A0A480NR20 (Ubiquitin carboxyl-terminal hydrolase), Sus scrofa

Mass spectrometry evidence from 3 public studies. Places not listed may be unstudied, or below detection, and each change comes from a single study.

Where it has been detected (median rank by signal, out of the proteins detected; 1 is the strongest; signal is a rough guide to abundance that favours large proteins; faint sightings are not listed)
oocytes; rank 190 of 1700 (1 study)
pituitary gland; rank 930 of 6400 (1 study)
sperm; rank 830 of 1300 (1 study)